## Small molecules in serum from children with asthma (human, positive-ion untargeted LC-MS)

Serum was collected from inner-city children with asthma in an observational study on secondhand smoke exposure, body weight and diet quality. The samples were profiled by untargeted reversed-phase liquid chromatography with quadrupole time-of-flight mass spectrometry in positive-ion mode, which favours choline-containing lipids, amino acids and other basic or neutral compounds.

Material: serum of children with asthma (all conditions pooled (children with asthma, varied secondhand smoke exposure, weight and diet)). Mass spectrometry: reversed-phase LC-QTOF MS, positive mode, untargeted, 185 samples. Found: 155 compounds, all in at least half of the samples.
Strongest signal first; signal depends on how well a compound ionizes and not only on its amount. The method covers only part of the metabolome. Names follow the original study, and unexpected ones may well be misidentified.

| rank | molecule |
| --- | --- |
| 1 | PC 36:2 |
| 2 | LPC 16:0 |
| 3 | PC 36:3 |
| 4 | LPC 18:2 |
| 5 | LPC 18:1 |
| 6 | PC 34:2 |
| 7 | PC 34:1 |
| 8 | SM 42:2;O2 |
| 9 | PC 36:4 |
| 10 | LPC 20:3 |
| 11 | SM 34:2;O2 |
| 12 | SM 40:2;O2 |
| 13 | SM 40:1;O2 |
| 14 | PC 38:6 |
| 15 | LPC 20:4 |
| 16 | SM 32:1;O2 |
| 17 | Uric acid |
| 18 | DG 34:1 |
| 19 | SM 38:1;O2 |
| 20 | PC 40:6 |
| 21 | SM 36:2;O2 |
| 22 | Hypoxanthine |
| 23 | Glucose |
| 24 | FA 18:1 |
| 25 | PC 32:0 |
| 26 | PC 28:0 |
| 27 | SM 36:1;O2 |
| 28 | Phe-Phe |
| 29 | PC 35:2 |
| 30 | PC 34:3 |
| 31 | Valine |
| 32 | DG 18:1_18:1 |
| 33 | LPC 17:0 |
| 34 | LPC 16:1 |
| 35 | LPC 14:0 |
| 36 | Choline |
| 37 | PC 30:0 |
| 38 | Carnitine |
| 39 | PC 40:8 |
| 40 | LPE 18:0 |
| 41 | DG 34:2 |
| 42 | Bilirubin |
| 43 | MG 16:0 |
| 44 | Tryptophan |
| 45 | DG 36:3 |
| 46 | PC 32:2 |
| 47 | PC 32:1 |
| 48 | Ile-Pro |
| 49 | Cholesterol |
| 50 | SM 36:3;O2 |
| 51 | PC 33:2 |
| 52 | Glycerophosphocholine |
| 53 | SM 32:2;O2 |
| 54 | Adipic acid |
| 55 | S-Allylcysteine |
| 56 | MG 18:1 |
| 57 | Glycochenodeoxycholic acid |
| 58 | CAR 8:0 |
| 59 | 2-Piperidinone |
| 60 | LPC 15:0 |
| 61 | CAR 18:1 |
| 62 | 2-Hydroxy-3-methylbutyric acid |
| 63 | DG 32:0 |
| 64 | Sphingosine 1-phosphate |
| 65 | Leucine |
| 66 | Tyrosine |
| 67 | Phenylalanine |
| 68 | N-Acetylserine |
| 69 | CAR 10:1 |
| 70 | SM 35:1;O2 |
| 71 | CAR 5:0 |
| 72 | Cholic acid |
| 73 | Glycocholic acid |
| 74 | Theobromine |
| 75 | Cortisol |
| 76 | Sebacic acid |
| 77 | CAR 16:3 |
| 78 | Deoxycholic acid |
| 79 | Phe-Trp |
| 80 | CAR 12:1 |
| 81 | LPC 20:0 |
| 82 | Pyroglutamic acid |
| 83 | N-Undecanoylglycine |
| 84 | Uridine |
| 85 | Azelaic acid |
| 86 | Biliverdin |
| 87 | DG 32:1 |
| 88 | CAR 12:0 |
| 89 | CAR 16:2 |
| 90 | Ursodeoxycholic acid |
| 91 | Proline |
| 92 | CAR 18:0 |
| 93 | Creatine |
| 94 | Pyridoxamine |
| 95 | Cortisone |
| 96 | CAR 14:2 |
| 97 | CAR 4:0 |
| 98 | FA 18:2 |
| 99 | Thyroxine |
| 100 | gamma-Glutamylisoleucine |
| 101 | Pipecolic acid |
| 102 | Caffeine |
| 103 | gamma-Glutamylleucine |
| 104 | 2-Acetylpyrrolidine |
| 105 | N2,N2-Dimethylguanosine |
| 106 | Uracil |
| 107 | CAR 9:0 |
| 108 | Theophylline |
| 109 | FA 12:0;NH2 |
| 110 | gamma-Glutamyltyrosine |
| 111 | CAR 16:1 |
| 112 | Methionine |
| 113 | CAR 11:0 |
| 114 | Nicotinamide |
| 115 | Pantothenic acid |
| 116 | Suberic acid |
| 117 | Picolinic acid |
| 118 | Sphingosine |
| 119 | Inosine |
| 120 | Urobilinogen |
| 121 | Mesobilirubinogen |
| 122 | Indoleacetic acid |
| 123 | Urobilin |
| 124 | Glu-Phe |
| 125 | CAR 18:2 |
| 126 | Serotonin |
| 127 | 5-Hydroxymethyluracil |
| 128 | Glutamine |
| 129 | Indole-3-lactic acid |
| 130 | Sphinganine |
| 131 | Pro-Phe |
| 132 | gamma-Glutamylmethionine |
| 133 | N-Lauroylglycine |
| 134 | Leucine or Isoleucine |
| 135 | Indole-3-propionic acid |
| 136 | alpha-Tocopherol |
| 137 | dUMP |
| 138 | Kynurenine |
| 139 | Ser-Leu |
| 140 | 3-Hydroxyphenylvaleric acid |
| 141 | Hippuric acid |
| 142 | Sphinganine (C16) |
| 143 | Deoxyguanosine |
| 144 | Lysine |
| 145 | Methyl indole-3-acetate |
| 146 | 1-Methyluric acid |
| 147 | 2-Aminocaprylic acid |
| 148 | Aspartyl-Leucine |
| 149 | Alanine |
| 150 | 5'-Methylthioadenosine |
| 151 | Aminobutyric acid |
| 152 | Ala-Leu |
| 153 | Ile-Val |
| 154 | Acetaminophen |
| 155 | trans-Cyclohexane-1,2-diol |

Phosphatidylcholines, lysophosphatidylcholines and sphingomyelins lead the list, as expected for serum, where lipoproteins carry these lipids and they ionize strongly in positive mode. Diet- and medication-derived compounds such as theobromine, caffeine and acetaminophen are also detected, so they reflect the children's intake rather than their own metabolism.